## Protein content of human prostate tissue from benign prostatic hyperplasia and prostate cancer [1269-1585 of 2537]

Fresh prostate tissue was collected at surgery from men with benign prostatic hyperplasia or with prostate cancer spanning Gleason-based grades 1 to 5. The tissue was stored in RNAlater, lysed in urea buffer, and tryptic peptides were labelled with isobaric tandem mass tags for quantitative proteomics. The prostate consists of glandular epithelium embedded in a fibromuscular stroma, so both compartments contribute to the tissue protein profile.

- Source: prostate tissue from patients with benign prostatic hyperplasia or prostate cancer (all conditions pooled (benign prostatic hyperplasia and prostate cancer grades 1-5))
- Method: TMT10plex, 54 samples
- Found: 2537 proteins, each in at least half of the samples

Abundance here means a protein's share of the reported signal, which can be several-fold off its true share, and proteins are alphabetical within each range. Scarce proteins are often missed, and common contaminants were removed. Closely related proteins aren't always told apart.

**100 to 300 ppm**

| gene | description |
| --- | --- |
| ABCC4 | ATP-binding cassette sub-family C member 4 |
| ACY1 | Aminoacylase-1 |
| ALDH5A1 | Succinate-semialdehyde dehydrogenase, mitochondrial |
| APIP | Methylthioribulose-1-phosphate dehydratase |
| ARL3 | ADP-ribosylation factor-like protein 3 |
| ARL6IP5 | PRA1 family protein 3 |
| ARL8B | ADP-ribosylation factor-like protein 8B |
| ARPC1A | Actin-related protein 2/3 complex subunit 1A |
| C4A | Complement C4-A |
| DYNLRB1/DYNLRB2 | Dynein light chain roadblock-type 1 |
| EIF4B | Eukaryotic translation initiation factor 4B |
| ETFDH | Electron transfer flavoprotein-ubiquinone oxidoreductase, mitochondrial |
| GCSH | Glycine cleavage system H protein, mitochondrial |
| GPNMB | Transmembrane glycoprotein NMB |
| HCFC1 | Host cell factor 1 |
| HGD | Homogentisate 1,2-dioxygenase |
| HSPH1 | Heat shock protein 105 kDa |
| KLC1/KLC2 | Kinesin light chain 1 |
| LARS1 | Leucine--tRNA ligase, cytoplasmic |
| LZIC | Protein LZIC |
| MCTS1 | Malignant T-cell-amplified sequence 1 |
| METAP1 | Methionine aminopeptidase 1 |
| NHLRC2 | NHL repeat-containing protein 2 |
| NME3 | Nucleoside diphosphate kinase 3 |
| NPTN | Neuroplastin |
| NUDC | Nuclear migration protein nudC |
| PCNA | Proliferating cell nuclear antigen |
| PDAP1 | 28 kDa heat- and acid-stable phosphoprotein |
| PRRC1 | Protein PRRC1 |
| PSPC1 | Paraspeckle component 1 |
| RBM3 | RNA-binding protein 3 |
| RBM8A | RNA-binding protein 8A |
| RPA3 | Replication protein A 14 kDa subunit |
| RPS27 | Small ribosomal subunit protein eS27 |
| SEMG1 | Semenogelin-1 |
| SFRP1 | Secreted frizzled-related protein 1 |
| SPTBN4 | Spectrin beta chain, non-erythrocytic 4 |
| TCOF1 | Treacle protein |
| TFG | Protein TFG |
| TMED2 | Transmembrane emp24 domain-containing protein 2 |
| UBA2 | SUMO-activating enzyme subunit 2 |
| UQCRQ | Cytochrome b-c1 complex subunit 8 |
| USP7 | Ubiquitin carboxyl-terminal hydrolase 7 |
| VARS1 | Valine--tRNA ligase |
| VBP1 | Prefoldin subunit 3 |

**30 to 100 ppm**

| symbol | protein name |
| --- | --- |
| AAMDC | Mth938 domain-containing protein |
| ABI1 | Abl interactor 1 |
| ACADS | Short-chain specific acyl-CoA dehydrogenase, mitochondrial |
| ACOT13 | Acyl-coenzyme A thioesterase 13 |
| ACSL3 | Fatty acid CoA ligase Acsl3 |
| ACSM3 | Acyl-coenzyme A synthetase ACSM3, mitochondrial |
| ADAM10 | Disintegrin and metalloproteinase domain-containing protein 10 |
| ADAR | Double-stranded RNA-specific adenosine deaminase |
| ADD1 | Alpha-adducin |
| ADK | Adenosine kinase |
| ADSS2 | Adenylosuccinate synthetase isozyme 2 |
| AKR1C1/AKR1C2/AKR1C4 | Aldo-keto reductase family 1 member C1 |
| ALDH18A1 | Delta-1-pyrroline-5-carboxylate synthase |
| AP2M1 | AP-2 complex subunit mu |
| ARL1 | ADP-ribosylation factor-like protein 1 |
| ARSA | Arylsulfatase A |
| ASPH | Aspartyl/asparaginyl beta-hydroxylase |
| ASS1 | Argininosuccinate synthase |
| ATAD3A/ATAD3B | ATPase family AAA domain-containing protein 3A |
| ATP1B1 | Sodium/potassium-transporting ATPase subunit beta-1 |
| ATP5IF1 | ATPase inhibitor, mitochondrial |
| ATP5MF | ATP synthase F(0) complex subunit f, mitochondrial |
| ATP6V1E1 | V-type proton ATPase subunit E 1 |
| ATP6V1G1 | V-type proton ATPase subunit G 1 |
| BAG3 | BAG family molecular chaperone regulator 3 |
| BCAS1 | Breast carcinoma-amplified sequence 1 |
| BOLA2 | BolA-like protein 2 |
| BSG | Basigin |
| BTF3 | Transcription factor BTF3 |
| BUB3 | Mitotic checkpoint protein BUB3 |
| C8B | Complement component C8 beta chain |
| CAPRIN1 | Caprin-1 |
| CAVIN3 | Caveolae-associated protein 3 |
| CBR3 | Carbonyl reductase [NADPH] 3 |
| CCS | Copper chaperone for superoxide dismutase |
| CD151 | CD151 antigen |
| CD177 | CD177 antigen |
| CD38 | ADP-ribosyl cyclase/cyclic ADP-ribose hydrolase 1 |
| CD44 | CD44 antigen |
| CD47 | Leukocyte surface antigen CD47 |
| CD5L | CD5 antigen-like |
| CFI | Complement factor I |
| CGNL1 | Cingulin-like protein 1 |
| CHCHD2/CHCHD2P9 | Coiled-coil-helix-coiled-coil-helix domain-containing protein 2 |
| CHDH | Choline dehydrogenase, mitochondrial |
| CHMP4B | Charged multivesicular body protein 4b |
| CLEC3B | Tetranectin |
| CNN3 | Calponin-3 |
| CNPY3 | Protein canopy homolog 3 |
| COL4A1 | Collagen alpha-1(IV) chain |
| COPS2 | COP9 signalosome complex subunit 2 |
| COX6C | Cytochrome c oxidase subunit 6C |
| CPNE1 | Copine-1 |
| CRISP3 | Cysteine-rich secretory protein 3 |
| CTSL/CTSL3P/CTSK/… | Procathepsin L |
| CYB5R1 | NADH-cytochrome b5 reductase 1 |
| DBN1 | Drebrin |
| DDX19A/DDX19B | ATP-dependent RNA helicase DDX19A |
| DHX15 | ATP-dependent RNA helicase DHX15 |
| DKC1 | H/ACA ribonucleoprotein complex subunit DKC1 |
| DNAJA1 | DnaJ homolog subfamily A member 1 |
| DNAJA2 | DnaJ homolog subfamily A member 2 |
| DNASE2 | Deoxyribonuclease-2-alpha |
| DPY30 | Protein dpy-30 homolog |
| ECHDC3 | Enoyl-CoA hydratase domain-containing protein 3, mitochondrial |
| EDF1 | Endothelial differentiation-related factor 1 |
| EEA1 | Early endosome antigen 1 |
| EHD1 | EH domain-containing protein 1 |
| EHD4 | EH domain-containing protein 4 |
| EIF1AX/EIF1AY | Eukaryotic translation initiation factor 1A, X-chromosomal |
| EIF3F | Eukaryotic translation initiation factor 3 subunit F |
| EIF3H | Eukaryotic translation initiation factor 3 subunit H |
| EIF3K | Eukaryotic translation initiation factor 3 subunit K |
| EIF4E | Eukaryotic translation initiation factor 4E |
| EIF6 | Eukaryotic translation initiation factor 6 |
| EML4 | Echinoderm microtubule-associated protein-like 4 |
| ESYT1 | Extended synaptotagmin-1 |
| ETF1 | Eukaryotic peptide chain release factor subunit 1 |
| F9 | Coagulation factor IX |
| FAM120A | Constitutive coactivator of PPAR-gamma-like protein 1 |
| FAM162A | Protein FAM162A |
| FARP1 | FERM, ARHGEF and pleckstrin domain-containing protein 1 |
| FBLN2 | Fibulin-2 |
| FTH1 | Ferritin heavy chain |
| FYN/YES1 | Tyrosine-protein kinase Fyn |
| G3BP1 | Ras GTPase-activating protein-binding protein 1 |
| G3BP2 | Ras GTPase-activating protein-binding protein 2 |
| GARS1 | Glycine--tRNA ligase |
| GBP1 | Guanylate-binding protein 1 |
| GCLC | Glutamate--cysteine ligase catalytic subunit |
| GCN1 | Stalled ribosome sensor GCN1 |
| GFUS | GDP-L-fucose synthase |
| GMPR2 | GMP reductase 2 |
| GNA11/GNA14 | Guanine nucleotide-binding protein subunit alpha-11 |
| GOLGA3 | Golgin subfamily A member 3 |
| GSPT1/GSPT2 | Eukaryotic peptide chain release factor GTP-binding subunit ERF3A |
| GSTK1 | Glutathione S-transferase kappa 1 |
| H1-3 | Histone H1.3 |
| H2AX | Histone H2AX |
| H2AZ2/H2AZ1 | Histone H2A.V |
| HAGH | Hydroxyacylglutathione hydrolase, mitochondrial |
| HDAC1 | Histone deacetylase 1 |
| HGS | Hepatocyte growth factor-regulated tyrosine kinase substrate |
| HINT2 | Adenosine 5'-monophosphoramidase HINT2 |
| HMGA1 | High mobility group protein HMG-I/HMG-Y |
| HMGB2 | High mobility group protein B2 |
| HOPX | Homeodomain-only protein |
| HSD17B12 | Very-long-chain 3-oxoacyl-CoA reductase |
| IFI30 | Gamma-interferon-inducible lysosomal thiol reductase |
| IGF2R | Cation-independent mannose-6-phosphate receptor |
| IPO5 | Importin-5 |
| ISOC1 | Isochorismatase domain-containing protein 1 |
| ITPA | Inosine triphosphate pyrophosphatase |
| JCHAIN | Immunoglobulin J chain |
| KDM1A | Lysine-specific histone demethylase 1A |
| KIAA1210 | Acrosomal protein KIAA1210 |
| LIN7C | Protein lin-7 homolog C |
| LRBA/NBEA | Lipopolysaccharide-responsive and beige-like anchor protein |
| LRG1 | Leucine-rich alpha-2-glycoprotein |
| LTBP2 | Latent-transforming growth factor beta-binding protein 2 |
| MACROH2A2 | Core histone macro-H2A.2 |
| MAN2B1 | Lysosomal alpha-mannosidase |
| MAP1S | Microtubule-associated protein 1S |
| MAP2K2 | Dual specificity mitogen-activated protein kinase kinase 2 |
| MARS1 | Methionine--tRNA ligase, cytoplasmic |
| MAT2B | Methionine adenosyltransferase 2 subunit beta |
| MBNL1/MBNL2 | Muscleblind-like protein 1 |
| ME1 | NADP-dependent malic enzyme |
| ME2 | NAD-dependent malic enzyme, mitochondrial |
| MFAP2 | Microfibrillar-associated protein 2 |
| MT-CO2 | Cytochrome c oxidase subunit 2 |
| NAPG | Gamma-soluble NSF attachment protein |
| NAPRT | Nicotinate phosphoribosyltransferase |
| NDUFA10 | NADH dehydrogenase [ubiquinone] 1 alpha subcomplex subunit 10, mitochondrial |
| NDUFA13 | NADH dehydrogenase [ubiquinone] 1 alpha subcomplex subunit 13 |
| NDUFA3 | NADH dehydrogenase [ubiquinone] 1 alpha subcomplex subunit 3 |
| NDUFB1 | NADH dehydrogenase [ubiquinone] 1 beta subcomplex subunit 1 |
| NDUFB4 | NADH dehydrogenase [ubiquinone] 1 beta subcomplex subunit 4 |
| NDUFC2/NDUFC2-KCTD14 | NADH dehydrogenase [ubiquinone] 1 subunit C2 |
| NDUFS2 | NADH dehydrogenase [ubiquinone] iron-sulfur protein 2, mitochondrial |
| NDUFS8 | NADH dehydrogenase [ubiquinone] iron-sulfur protein 8, mitochondrial |
| NIT1 | Deaminated glutathione amidase |
| NME1 | Nucleoside diphosphate kinase A |
| NNT | NAD(P) transhydrogenase, mitochondrial |
| NSFL1C | NSFL1 cofactor p47 |
| NUBP1 | Cytosolic Fe-S cluster assembly factor NUBP1 |
| OPA1 | Dynamin-like GTPase OPA1, mitochondrial |
| ORM2 | Alpha-1-acid glycoprotein 2 |
| OSTF1 | Osteoclast-stimulating factor 1 |
| OXSR1 | Serine/threonine-protein kinase OSR1 |
| PABPN1 | Polyadenylate-binding protein 2 |
| PACSIN3 | Protein kinase C and casein kinase substrate in neurons protein 3 |
| PAFAH1B1 | Platelet-activating factor acetylhydrolase IB subunit beta |
| PAWR | PRKC apoptosis WT1 regulator protein |
| PC | Pyruvate carboxylase, mitochondrial |
| PCOLCE | Procollagen C-endopeptidase enhancer 1 |
| PEPD | Xaa-Pro dipeptidase |
| PFDN2 | Prefoldin subunit 2 |
| PHF5A | PHD finger-like domain-containing protein 5A |
| PHYHD1 | Phytanoyl-CoA dioxygenase domain-containing protein 1 |
| PITRM1 | Presequence protease, mitochondrial |
| PLA2G7 | Platelet-activating factor acetylhydrolase |
| PLBD2 | Putative phospholipase B-like 2 |
| PLPBP | Pyridoxal phosphate homeostasis protein |
| PMPCB | Mitochondrial-processing peptidase subunit beta |
| PODN | Podocan |
| POR | NADPH--cytochrome P450 reductase |
| PPP5C | Serine/threonine-protein phosphatase 5 |
| PPT1 | Palmitoyl-protein thioesterase 1 |
| PRKCD | Protein kinase C delta type |
| PRPF40A | Pre-mRNA-processing factor 40 homolog A |
| PSMB10 | Proteasome subunit beta type-10 |
| PSMB3 | Proteasome subunit beta type-3 |
| PSMB5 | Proteasome subunit beta type-5 |
| PSMD1 | 26S proteasome non-ATPase regulatory subunit 1 |
| PSMD6 | 26S proteasome non-ATPase regulatory subunit 6 |
| RAB5B | Ras-related protein Rab-5B |
| RAD50 | DNA repair protein RAD50 |
| RALA | Ras-related protein Ral-A |
| RAVER1 | Ribonucleoprotein PTB-binding 1 |
| RBBP4 | Histone-binding protein RBBP4 |
| RBBP7 | Histone-binding protein RBBP7 |
| RBM12 | RNA-binding protein 12 |
| RBM25 | RNA-binding protein 25 |
| RBM39 | RNA-binding protein 39 |
| RBM47 | RNA-binding protein 47 |
| RCC1 | Regulator of chromosome condensation |
| RCC2 | Protein RCC2 |
| RNPS1 | RNA-binding protein with serine-rich domain 1 |
| RPA1 | Replication protein A 70 kDa DNA-binding subunit |
| RPL13 | Large ribosomal subunit protein eL13 |
| RPL13A | Large ribosomal subunit protein uL13 |
| RPL18 | Large ribosomal subunit protein eL18 |
| RPL22 | Large ribosomal subunit protein eL22 |
| RPL35A | Large ribosomal subunit protein eL33 |
| RPL37 | Large ribosomal subunit protein eL37 |
| RPL7A | Large ribosomal subunit protein eL8 |
| RPS20 | Small ribosomal subunit protein uS10 |
| RPS29 | Small ribosomal subunit protein uS14 |
| RTCA | RNA 3'-terminal phosphate cyclase |
| S100A13 | Protein S100-A13 |
| SAA4 | Serum amyloid A-4 protein |
| SAP18 | Histone deacetylase complex subunit SAP18 |
| SAR1A | Small COPII coat GTPase SAR1A |
| SARG | Specifically androgen-regulated gene protein |
| SARNP | SAP domain-containing ribonucleoprotein |
| SDF4 | 45 kDa calcium-binding protein |
| SEC13 | Protein SEC13 homolog |
| SEC22B | Vesicle-trafficking protein SEC22b |
| SEC24D | Protein transport protein Sec24D |
| SELENOF | Selenoprotein F |
| SEMG2 | Semenogelin-2 |
| SEPHS1 | Selenide, water dikinase 1 |
| SEPTIN6 | Septin-6 |
| SERPINF2 | Alpha-2-antiplasmin |
| SF1 | Splicing factor 1 |
| SF3A2 | Splicing factor 3A subunit 2 |
| SH3GLB1 | Endophilin-B1 |
| SLC14A1 | Urea transporter 1 |
| SLC25A1 | Tricarboxylate transport protein, mitochondrial |
| SLC25A24 | Mitochondrial adenyl nucleotide antiporter SLC25A24 |
| SLC4A1 | Band 3 anion transport protein |
| SLIRP | SRA stem-loop-interacting RNA-binding protein, mitochondrial |
| SMAP | Small acidic protein |
| SMARCE1 | SWI/SNF-related matrix-associated actin-dependent regulator of chromatin subfamily E member 1 |
| SMC1A | Structural maintenance of chromosomes protein 1A |
| SMOC1 | SPARC-related modular calcium-binding protein 1 |
| SNRPD3 | Small nuclear ribonucleoprotein Sm D3 |
| SNRPE | Small nuclear ribonucleoprotein E |
| SNX5 | Sorting nexin-5 |
| SNX6 | Sorting nexin-6 |
| SPOCK1 | Testican-1 |
| SRM | Spermidine synthase |
| SRRM1 | Serine/arginine repetitive matrix protein 1 |
| SRSF11 | Serine/arginine-rich splicing factor 11 |
| SSR4 | Translocon-associated protein subunit delta |
| SSRP1 | FACT complex subunit SSRP1 |
| STAT3 | Signal transducer and activator of transcription 3 |
| STMN2 | Stathmin-2 |
| SUMF2 | Inactive C-alpha-formylglycine-generating enzyme 2 |
| SUMO2 | Small ubiquitin-related modifier 2 |
| SYNE1 | Nesprin-1 |
| SYNGR2 | Synaptogyrin-2 |
| TMA7 | Translation machinery-associated protein 7 |
| TMED9 | Transmembrane emp24 domain-containing protein 9 |
| TMT1A | Thiol S-methyltransferase TMT1A |
| TOM1L2 | TOM1-like protein 2 |
| TRA2A | Transformer-2 protein homolog alpha |
| TRAP1 | Heat shock protein 75 kDa, mitochondrial |
| TRIM25 | E3 ubiquitin/ISG15 ligase TRIM25 |
| TRIP6 | Thyroid receptor-interacting protein 6 |
| TRMT112 | Multifunctional methyltransferase subunit TRM112-like protein |
| TSN | Translin |
| TSPAN1 | Tetraspanin-1 |
| TST | Thiosulfate sulfurtransferase |
| TWF2 | Twinfilin-2 |
| TXN2 | Thioredoxin, mitochondrial |
| UBA3 | NEDD8-activating enzyme E1 catalytic subunit |
| UBA5 | Ubiquitin-like modifier-activating enzyme 5 |
| UBE2L3 | Ubiquitin-conjugating enzyme E2 L3 |
| UBXN6 | UBX domain-containing protein 6 |
| UFL1 | E3 UFM1-protein ligase 1 |
| UFM1 | Ubiquitin-fold modifier 1 |
| UQCRFS1 | Cytochrome b-c1 complex subunit Rieske, mitochondrial |
| VAPB | Vesicle-associated membrane protein-associated protein B/C |
| WASL | Actin nucleation-promoting factor WASL |
| WDR82 | WD repeat-containing protein 82 |
| XPNPEP1 | Xaa-Pro aminopeptidase 1 |
| YBX1 | Y-box-binding protein 1 |
| YTHDF3/YTHDF1/YTHDF2 | YTH domain-containing family protein 3 |
| ZNF648 | Zinc finger protein 648 |
| ZRANB2 | Zinc finger Ran-binding domain-containing protein 2 |